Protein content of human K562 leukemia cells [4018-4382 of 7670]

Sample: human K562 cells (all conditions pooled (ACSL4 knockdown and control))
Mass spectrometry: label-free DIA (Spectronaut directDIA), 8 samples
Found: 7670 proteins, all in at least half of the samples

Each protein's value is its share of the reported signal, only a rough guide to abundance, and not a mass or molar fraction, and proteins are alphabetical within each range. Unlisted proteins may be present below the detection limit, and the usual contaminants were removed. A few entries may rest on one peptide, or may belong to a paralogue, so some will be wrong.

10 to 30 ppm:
Gene	Protein id	Description
ABCD1	P33897	ATP-binding cassette sub-family D member 1
ACADS	P16219	Short-chain specific acyl-CoA dehydrogenase, mitochondrial
ACSL4	O60488	Long-chain-fatty-acid--CoA ligase 4
AFF4	Q9UHB7	AF4/FMR2 family member 4
AGAP1	Q9UPQ3	Arf-GAP with GTPase, ANK repeat and PH domain-containing protein 1
AGPAT2	O15120	1-acyl-sn-glycerol-3-phosphate acyltransferase beta
AIFM2	Q9BRQ8	Ferroptosis suppressor protein 1
AKT2	P31751	RAC-beta serine/threonine-protein kinase
ALAD	P13716	Delta-aminolevulinic acid dehydratase
ALDH1A3	P47895	Retinaldehyde dehydrogenase 3
AMBRA1	Q9C0C7	Activating molecule in BECN1-regulated autophagy protein 1
ANAPC2	Q9UJX6	Anaphase-promoting complex subunit 2
ANO10	Q9NW15	Anoctamin-10
ANXA4	P09525	Annexin A4
AP1G2	O75843	AP-1 complex subunit gamma-like 2
APOBEC3B	Q9UH17	DNA dC->dU-editing enzyme APOBEC-3B
APTX	Q7Z2E3	Aprataxin
ARFIP1	P53367	Arfaptin-1
ARHGAP19	Q14CB8	Rho GTPase-activating protein 19
ARHGAP35	Q9NRY4	Rho GTPase-activating protein 35
ARHGEF16	Q5VV41	Rho guanine nucleotide exchange factor 16
ARL2BP	Q9Y2Y0	ADP-ribosylation factor-like protein 2-binding protein
ARV1	Q9H2C2	Protein ARV1
ATG5	Q9H1Y0	Autophagy protein 5
BAP1	Q92560	Ubiquitin carboxyl-terminal hydrolase BAP1
BDH2	Q9BUT1	Dehydrogenase/reductase SDR family member 6
BET1	O15155	BET1 homolog
BICD2	Q8TD16	Protein bicaudal D homolog 2
BID	P55957	BH3-interacting domain death agonist
BMP2K	Q9NSY1	BMP-2-inducible protein kinase
BOD1L1	Q8NFC6	Biorientation of chromosomes in cell division protein 1-like 1
BRD3	Q15059	Bromodomain-containing protein 3
BSDC1	Q9NW68	BSD domain-containing protein 1
C17orf75	Q9HAS0	Protein Njmu-R1
CACTIN	Q8WUQ7	Splicing factor Cactin
CAPG	P40121	Macrophage-capping protein
CBL	P22681	E3 ubiquitin-protein ligase CBL
CBLL1	Q75N03	E3 ubiquitin-protein ligase Hakai
CBX4	O00257	E3 SUMO-protein ligase CBX4
CCDC127	Q96BQ5	Coiled-coil domain-containing protein 127
CCND3	P30281	G1/S-specific cyclin-D3
CCNE1	P24864	G1/S-specific cyclin-E1
CD81	P60033	CD81 antigen
CDC42EP1	Q00587	Cdc42 effector protein 1
CDCA2	Q69YH5	Cell division cycle-associated protein 2
CENPU	Q71F23	Centromere protein U
CHCHD1	Q96BP2	Small ribosomal subunit protein mS37
CHKA	P35790	Choline kinase alpha
CHML	P26374	Rab proteins geranylgeranyltransferase component A 2
CHMP6	Q96FZ7	Charged multivesicular body protein 6
CLCN3	P51790	H(+)/Cl(-) exchange transporter 3
CLIP1	P30622	CAP-Gly domain-containing linker protein 1
CNBP	P62633	CCHC-type zinc finger nucleic acid binding protein
CNOT6L	Q96LI5	CCR4-NOT transcription complex subunit 6-like
COG3	Q96JB2	Conserved oligomeric Golgi complex subunit 3
COG6	Q9Y2V7	Conserved oligomeric Golgi complex subunit 6
COG8	Q96MW5	Conserved oligomeric Golgi complex subunit 8
COQ7	Q99807	NADPH-dependent 3-demethoxyubiquinone 3-hydroxylase, mitochondrial
CORO2A	Q92828	Coronin-2A
COX19	Q49B96	Cytochrome c oxidase assembly protein COX19
COX7B	P24311	Cytochrome c oxidase subunit 7B, mitochondrial
CPQ	Q9Y646	Carboxypeptidase Q
CXXC5	Q7LFL8	CXXC-type zinc finger protein 5
DCHS2	Q6V1P9	Protocadherin-23
DCTN6	O00399	Dynactin subunit 6
DEGS1	O15121	Sphingolipid delta(4)-desaturase DES1
DGUOK	Q16854	Deoxyguanosine kinase, mitochondrial
DHRS13	Q6UX07	Dehydrogenase/reductase SDR family member 13
DHX35	Q9H5Z1	Probable ATP-dependent RNA helicase DHX35
DIS3L2	Q8IYB7	DIS3-like exonuclease 2
DLGAP4	Q9Y2H0	Disks large-associated protein 4
DMAC1	Q96GE9	Distal membrane-arm assembly complex protein 1
DMAC2L	Q99766	ATP synthase subunit s, mitochondrial
DOCK7	Q96N67	Dedicator of cytokinesis protein 7
DPY19L3	Q6ZPD9	Protein C-mannosyl-transferase DPY19L3
E2F3	O00716	Transcription factor E2F3
EARS2	Q5JPH6	Nondiscriminating glutamyl-tRNA synthetase EARS2, mitochondrial
EDEM1	Q92611	ER degradation-enhancing alpha-mannosidase-like protein 1
EEA1	Q15075	Early endosome antigen 1
EEF1AKMT4	P0DPD7	EEF1A lysine methyltransferase 4
EGLN1	Q9GZT9	Egl nine homolog 1
EIF1AD	Q8N9N8	Probable RNA-binding protein EIF1AD
ELMO2	Q96JJ3	Engulfment and cell motility protein 2
ELOVL7	A1L3X0	Very long chain fatty acid elongase 7
EML2	O95834	Echinoderm microtubule-associated protein-like 2
ERC1	Q8IUD2	ELKS/Rab6-interacting/CAST family member 1
ETNK1	Q9HBU6	Ethanolamine kinase 1
EXOC7	Q9UPT5	Exocyst complex component 7
FAM114A2	Q9NRY5	Protein FAM114A2
FAM83D	Q9H4H8	Protein FAM83D
FDX1	P10109	Adrenodoxin, mitochondrial
FLYWCH2	Q96CP2	FLYWCH family member 2
FMNL1	O95466	Formin-like protein 1
FNBP4	Q8N3X1	Formin-binding protein 4
FOXL2	P58012	Forkhead box protein L2
FPGS	Q05932	Folylpolyglutamate synthase, mitochondrial
FRYL	O94915	Protein furry homolog-like
FTSJ1	Q9UET6	tRNA (cytidine(32)/guanosine(34)-2'-O)-methyltransferase
FYTTD1	Q96QD9	UAP56-interacting factor
GALNT5	Q7Z7M9	Polypeptide N-acetylgalactosaminyltransferase 5
GCFC2	P16383	Intron Large complex component GCFC2
GCSH	P23434	Glycine cleavage system H protein, mitochondrial
GDF15	Q99988	Growth/differentiation factor 15
GFM2	Q969S9	Ribosome-releasing factor 2, mitochondrial
GGCX	P38435	Vitamin K-dependent gamma-carboxylase
GINS1	Q14691	DNA replication complex GINS protein PSF1
GMNN	O75496	Geminin
GOLPH3L	Q9H4A5	Golgi phosphoprotein 3-like
GOSR2	O14653	Golgi SNAP receptor complex member 2
GPATCH8	Q9UKJ3	G patch domain-containing protein 8
GPBP1	Q86WP2	Vasculin
GPD1L	Q8N335	Glycerol-3-phosphate dehydrogenase 1-like protein
GPR162	Q16538	Probable G-protein coupled receptor 162
GRK6	P43250	G protein-coupled receptor kinase 6
GTF2E1	P29083	General transcription factor IIE subunit 1
GTPBP3	Q969Y2	5-taurinomethyluridine-[tRNA] synthase subunit GTPB3, mitochondrial
GTSE1	Q9NYZ3	G2 and S phase-expressed protein 1
GUF1	Q8N442	Translation factor GUF1, mitochondrial
HEATR5B	Q9P2D3	HEAT repeat-containing protein 5B
HERC2	O95714	E3 ubiquitin-protein ligase HERC2
HPF1	Q9NWY4	Histone PARylation factor 1
HRAS	P01112	GTPase HRas
HSD17B8	Q92506	(3R)-3-hydroxyacyl-CoA dehydrogenase
HSF1	Q00613	Heat shock factor protein 1
ICMT	O60725	Protein-S-isoprenylcysteine O-methyltransferase
IFI35	P80217	Interferon-induced 35 kDa protein
IFRD2	Q12894	Interferon-related developmental regulator 2
ING2	Q9H160	Inhibitor of growth protein 2
ING5	Q8WYH8	Inhibitor of growth protein 5
IRS2	Q9Y4H2	Insulin receptor substrate 2
ISCU	Q9H1K1	Iron-sulfur cluster assembly enzyme ISCU
ISY1	Q9ULR0	Pre-mRNA-splicing factor ISY1 homolog
KAT8	Q9H7Z6	Histone acetyltransferase KAT8
KATNA1	O75449	Katanin p60 ATPase-containing subunit A1
KATNB1	Q9BVA0	Katanin p80 WD40 repeat-containing subunit B1
KCTD5	Q9NXV2	BTB/POZ domain-containing protein KCTD5
KDM2B	Q8NHM5	Lysine-specific demethylase 2B
KDM5C	P41229	Lysine-specific demethylase 5C
KEL	P23276	Kell blood group glycoprotein
KIAA1143	Q96AT1	Uncharacterized protein KIAA1143
KIF20A	O95235	Kinesin-like protein KIF20A
KRAS	P01116	GTPase KRas
LAMTOR1	Q6IAA8	Ragulator complex protein LAMTOR1
LATS1	O95835	Serine/threonine-protein kinase LATS1
LENG8	Q96PV6	Leukocyte receptor cluster member 8
LETMD1	Q6P1Q0	LETM1 domain-containing protein 1
LGALS8	O00214	Galectin-8
LIMA1	Q9UHB6	LIM domain and actin-binding protein 1
LIMK1	P53667	LIM domain kinase 1
LIN28A	Q9H9Z2	Protein lin-28 homolog A
LRCH4	O75427	Leucine-rich repeat and calponin homology domain-containing protein 4
LRSAM1	Q6UWE0	E3 ubiquitin-protein ligase LRSAM1
LYRM2	Q9NU23	LYR motif-containing protein 2
MACC1	Q6ZN28	Metastasis-associated in colon cancer protein 1
MAPRE3	Q9UPY8	Microtubule-associated protein RP/EB family member 3
MARS2	Q96GW9	Methionine--tRNA ligase, mitochondrial
MED19	A0JLT2	Mediator of RNA polymerase II transcription subunit 19
MED24	O75448	Mediator of RNA polymerase II transcription subunit 24
MED27	Q6P2C8	Mediator of RNA polymerase II transcription subunit 27
METTL2A	Q96IZ6	tRNA N(3)-cytidine methyltransferase METTL2A
MFN1	Q8IWA4	Mitofusin-1
MGME1	Q9BQP7	Mitochondrial genome maintenance exonuclease 1
MIB1	Q86YT6	E3 ubiquitin-protein ligase MIB1
MIER1	Q8N108	Mesoderm induction early response protein 1
MINK1	Q8N4C8	Misshapen-like kinase 1
MIOS	Q9NXC5	GATOR2 complex protein MIOS
MKRN2	Q9H000	E3 ubiquitin-protein ligase makorin-2
MLYCD	O95822	Malonyl-CoA decarboxylase, mitochondrial
MPC1	Q9Y5U8	Mitochondrial pyruvate carrier 1
MRPL32	Q9BYC8	Large ribosomal subunit protein bL32m
MT-ND6	P03923	NADH-ubiquinone oxidoreductase chain 6
MTFMT	Q96DP5	Methionyl-tRNA formyltransferase, mitochondrial
MTG1	Q9BT17	Mitochondrial ribosome-associated GTPase 1
MUL1	Q969V5	Mitochondrial ubiquitin ligase activator of NFKB 1
MYO19	Q96H55	Unconventional myosin-XIX
MYO1G	B0I1T2	Unconventional myosin-Ig
MYO9B	Q13459	Unconventional myosin-IXb
MZT2B	Q6NZ67	Mitotic-spindle organizing protein 2B
N4BP2L2	Q92802	NEDD4-binding protein 2-like 2
NAF1	Q96HR8	H/ACA ribonucleoprotein complex non-core subunit NAF1
NAT1	P18440	Arylamine N-acetyltransferase 1
NCOR1	O75376	Nuclear receptor corepressor 1
NDUFA5	Q16718	NADH dehydrogenase [ubiquinone] 1 alpha subcomplex subunit 5
NDUFAF1	Q9Y375	Complex I intermediate-associated protein 30, mitochondrial
NDUFAF5	Q5TEU4	Arginine-hydroxylase NDUFAF5, mitochondrial
NDUFB11	Q9NX14	NADH dehydrogenase [ubiquinone] 1 beta subcomplex subunit 11, mitochondrial
NDUFB5	O43674	NADH dehydrogenase [ubiquinone] 1 beta subcomplex subunit 5, mitochondrial
NECAP1	Q8NC96	Adaptin ear-binding coat-associated protein 1
NEDD4	P46934	E3 ubiquitin-protein ligase NEDD4
NEK1	Q96PY6	Serine/threonine-protein kinase Nek1
NFATC2IP	Q8NCF5	NFATC2-interacting protein
NISCH	Q9Y2I1	Nischarin
NME7	Q9Y5B8	Nucleoside diphosphate kinase homolog 7
NRGN	Q92686	Neurogranin
NSMCE3	Q96MG7	Non-structural maintenance of chromosomes element 3 homolog
NUDT1	P36639	Oxidized purine nucleoside triphosphate hydrolase
NXF3	Q9H4D5	Nuclear RNA export factor 3
OVCA2	Q8WZ82	Esterase OVCA2
PAIP2	Q9BPZ3	Polyadenylate-binding protein-interacting protein 2
PAWR	Q96IZ0	PRKC apoptosis WT1 regulator protein
PCCA	P05165	Propionyl-CoA carboxylase alpha chain, mitochondrial
PCYT1A	P49585	Choline-phosphate cytidylyltransferase A
PFKFB2	O60825	6-phosphofructo-2-kinase/fructose-2,6-bisphosphatase 2
PGK2	P07205	Phosphoglycerate kinase 2
PHAX	Q9H814	Phosphorylated adapter RNA export protein
PHF14	O94880	PHD finger protein 14
PIK3CB	P42338	Phosphatidylinositol 4,5-bisphosphate 3-kinase catalytic subunit beta isoform
PIR	O00625	Pirin
PISD	Q9UG56	Phosphatidylserine decarboxylase proenzyme, mitochondrial
PKN2	Q16513	Serine/threonine-protein kinase N2
PLCL2	Q9UPR0	Inactive phospholipase C-like protein 2
PLEKHA5	Q9HAU0	Pleckstrin homology domain-containing family A member 5
PPIE	Q9UNP9	Peptidyl-prolyl cis-trans isomerase E
PPP1R14A	Q96A00	Protein phosphatase 1 regulatory subunit 14A
PPP2CB	P62714	Serine/threonine-protein phosphatase 2A catalytic subunit beta isoform
PRKACA	P17612	cAMP-dependent protein kinase catalytic subunit alpha
PRKCA	P17252	Protein kinase C alpha type
PRKD2	Q9BZL6	Serine/threonine-protein kinase D2
PRMT6	Q96LA8	Protein arginine N-methyltransferase 6
PROS1	P07225	Vitamin K-dependent protein S
PROSER2	Q86WR7	Proline and serine-rich protein 2
PRR3	P79522	Proline-rich protein 3
PRSS21	Q9Y6M0	Testisin
PTBP2	Q9UKA9	Polypyrimidine tract-binding protein 2
PTGS1	P23219	Prostaglandin G/H synthase 1
PTPRA	P18433	Receptor-type tyrosine-protein phosphatase alpha
Q6ZUT4	Q6ZUT4	Putative uncharacterized protein FLJ43343
QRSL1	Q9H0R6	Glutamyl-tRNA(Gln) amidotransferase subunit A, mitochondrial
R3HDM4	Q96D70	R3H domain-containing protein 4
RAB3D	O95716	Ras-related protein Rab-3D
RAB4B	P61018	Ras-related protein Rab-4B
RAB6D	Q53S08	Ras-related protein Rab-6D
RABGEF1	Q9UJ41	Rab5 GDP/GTP exchange factor
RAC3	P60763	Ras-related C3 botulinum toxin substrate 3
RALBP1	Q15311	RalA-binding protein 1
RALGAPB	Q86X10	Ral GTPase-activating protein subunit beta
RB1	P06400	Retinoblastoma-associated protein
RBFOX2	O43251	RNA binding protein fox-1 homolog 2
REEP4	Q9H6H4	Receptor expression-enhancing protein 4
RFTN1	Q14699	Raftlin
RIMOC1	A6NDU8	RAB7A-interacting MON1-CCZ1 complex subunit 1
RINT1	Q6NUQ1	RAD50-interacting protein 1
RIOX1	Q9H6W3	Ribosomal oxygenase 1
RLIG1	Q8N999	RNA ligase 1
RMND1	Q9NWS8	Required for meiotic nuclear division protein 1 homolog
RNASEH2C	Q8TDP1	Ribonuclease H2 subunit C
RNF138	Q8WVD3	E3 ubiquitin-protein ligase RNF138
RNF14	Q9UBS8	E3 ubiquitin-protein ligase RNF14
RNF5	Q99942	E3 ubiquitin-protein ligase RNF5
RNF7	Q9UBF6	RING-box protein 2
ROBO1	Q9Y6N7	Roundabout homolog 1
RPL26L1	Q9UNX3	Ribosomal protein uL24-like
RPL36AL	Q969Q0	Ribosomal protein eL42-like
RRAS	P10301	Ras-related protein R-Ras
RSRC2	Q7L4I2	Arginine/serine-rich coiled-coil protein 2
RUSF1	Q96GQ5	RUS family member 1
RWDD4	Q6NW29	RWD domain-containing protein 4
RXRB	P28702	Retinoic acid receptor RXR-beta
S100A9	P06702	Protein S100-A9
SCAMP1	O15126	Secretory carrier-associated membrane protein 1
SCFD2	Q8WU76	Sec1 family domain-containing protein 2
SCRN3	Q0VDG4	Secernin-3
SEC11C	Q9BY50	Signal peptidase complex catalytic subunit SEC11C
SENP1	Q9P0U3	Sentrin-specific protease 1
SH3BP1	Q9Y3L3	SH3 domain-binding protein 1
SHOC2	Q9UQ13	Leucine-rich repeat protein SHOC-2
SIRT3	Q9NTG7	NAD-dependent protein deacetylase sirtuin-3, mitochondrial
SIRT6	Q8N6T7	NAD-dependent protein deacylase sirtuin-6
SLC12A2	P55011	Solute carrier family 12 member 2
SLC12A4	Q9UP95	Solute carrier family 12 member 4
SLC19A1	P41440	Reduced folate transporter
SLC25A26	Q70HW3	Mitochondrial S-adenosylmethionine carrier protein
SLC25A29	Q8N8R3	Mitochondrial basic amino acids transporter
SLC25A32	Q9H2D1	Solute carrier family 25 member 32
SLC25A46	Q96AG3	Mitochondrial outer membrane protein SLC25A46
SLC35F2	Q8IXU6	Solute carrier family 35 member F2
SLC38A1	Q9H2H9	Sodium-coupled neutral amino acid symporter 1
SLC38A2	Q96QD8	Sodium-coupled neutral amino acid symporter 2
SLC38A7	Q9NVC3	Sodium-coupled neutral amino acid transporter 7
SLC39A7	Q92504	Zinc transporter SLC39A7
SLC7A11	Q9UPY5	Cystine/glutamate transporter
SLC7A6OS	Q96CW6	Probable RNA polymerase II nuclear localization protein SLC7A6OS
SNAP23	O00161	Synaptosomal-associated protein 23
SPATS2	Q86XZ4	Spermatogenesis-associated serine-rich protein 2
SPC24	Q8NBT2	Kinetochore protein Spc24
SPG21	Q9NZD8	Maspardin
SPRY4	Q9C004	Protein sprouty homolog 4
SRI	P30626	Sorcin
SRSF4	Q08170	Serine/arginine-rich splicing factor 4
SSBP3	Q9BWW4	Single-stranded DNA-binding protein 3
ST7	Q9NRC1	Suppressor of tumorigenicity 7 protein
STEAP3	Q658P3	Metalloreductase STEAP3
STK38L	Q9Y2H1	Serine/threonine-protein kinase 38-like
STK4	Q13043	Serine/threonine-protein kinase 4
STRN3	Q13033	Striatin-3
STX3	Q13277	Syntaxin-3
STX4	Q12846	Syntaxin-4
SUDS3	Q9H7L9	Sin3 histone deacetylase corepressor complex component SDS3
SULT1A1	P50225	Sulfotransferase 1A1
SUOX	P51687	Sulfite oxidase, mitochondrial
SUV39H1	O43463	Histone-lysine N-methyltransferase SUV39H1
TAF6L	Q9Y6J9	TAF6-like RNA polymerase II p300/CBP-associated factor-associated factor 65 kDa subunit 6L
TBC1D23	Q9NUY8	TBC1 domain family member 23
TBC1D24	Q9ULP9	TBC1 domain family member 24
TERF2IP	Q9NYB0	Telomeric repeat-binding factor 2-interacting protein 1
TEX264	Q9Y6I9	Testis-expressed protein 264
TEX30	Q5JUR7	Testis-expressed protein 30
THAP11	Q96EK4	THAP domain-containing protein 11
THNSL1	Q8IYQ7	Threonine synthase-like 1
TLCD4	Q96MV1	TLC domain-containing protein 4
TLK2	Q86UE8	Serine/threonine-protein kinase tousled-like 2
TMEM115	Q12893	Transmembrane protein 115
TMEM177	Q53S58	Transmembrane protein 177
TMEM192	Q8IY95	Transmembrane protein 192
TMEM223	A0PJW6	Transmembrane protein 223
TMEM9	Q9P0T7	Proton-transporting V-type ATPase complex assembly regulator TMEM9
TOPBP1	Q92547	DNA topoisomerase 2-binding protein 1
TOR1A	O14656	Torsin-1A
TOR3A	Q9H497	Torsin-3A
TRAFD1	O14545	TRAF-type zinc finger domain-containing protein 1
TRAPPC11	Q7Z392	Trafficking protein particle complex subunit 11
TRIM26	Q12899	Tripartite motif-containing protein 26
TRPV2	Q9Y5S1	Transient receptor potential cation channel subfamily V member 2
TSEN15	Q8WW01	tRNA-splicing endonuclease subunit Sen15
TSPAN13	O95857	Tetraspanin-13
TSPAN14	Q8NG11	Tetraspanin-14
TTC19	Q6DKK2	Tetratricopeptide repeat protein 19, mitochondrial
TTC9C	Q8N5M4	Tetratricopeptide repeat protein 9C
TTI2	Q6NXR4	TELO2-interacting protein 2
TUT7	Q5VYS8	Terminal uridylyltransferase 7
TXNL4A	P83876	Thioredoxin-like protein 4A
TXNL4B	Q9NX01	Thioredoxin-like protein 4B
UBA5	Q9GZZ9	Ubiquitin-like modifier-activating enzyme 5
UBE2H	P62256	Ubiquitin-conjugating enzyme E2 H
UBFD1	O14562	Ubiquitin domain-containing protein UBFD1
UBR3	Q6ZT12	E3 ubiquitin-protein ligase UBR3
UNC119	Q13432	Protein unc-119 homolog A
UNC13D	Q70J99	Protein unc-13 homolog D
UNG	P13051	Uracil-DNA glycosylase
USE1	Q9NZ43	Vesicle transport protein USE1
USP19	O94966	Ubiquitin carboxyl-terminal hydrolase 19
USP28	Q96RU2	Ubiquitin carboxyl-terminal hydrolase 28
USP32	Q8NFA0	Ubiquitin carboxyl-terminal hydrolase 32
UTP11	Q9Y3A2	Probable U3 small nucleolar RNA-associated protein 11
UTP6	Q9NYH9	U3 small nucleolar RNA-associated protein 6 homolog
VPS8	Q8N3P4	Vacuolar protein sorting-associated protein 8 homolog
VWA8	A3KMH1	von Willebrand factor A domain-containing protein 8
WARS2	Q9UGM6	Tryptophan--tRNA ligase, mitochondrial
WDR11	Q9BZH6	WD repeat-containing protein 11
WDR73	Q6P4I2	Integrator complex assembly factor WDR73
XIAP	P98170	E3 ubiquitin-protein ligase XIAP
XPA	P23025	DNA repair protein complementing XP-A cells
YIPF6	Q96EC8	Protein YIPF6
ZC3H7B	Q9UGR2	Zinc finger CCCH domain-containing protein 7B
ZCCHC17	Q9NP64	Zinc finger CCHC domain-containing protein 17
ZCCHC9	Q8N567	Zinc finger CCHC domain-containing protein 9
ZFAND6	Q6FIF0	AN1-type zinc finger protein 6
ZFPL1	O95159	Zinc finger protein-like 1
ZFTRAF1	P0DTL6	Zinc finger TRAF-type-containing protein 1
ZNF148	Q9UQR1	Zinc finger protein 148
ZNF330	Q9Y3S2	Zinc finger protein 330
ZNF346	Q9UL40	Zinc finger protein 346
ZNF654	Q8IZM8	Zinc finger protein 654
ZNF672	Q499Z4	Zinc finger protein 672
ZNF787	Q6DD87	Zinc finger protein 787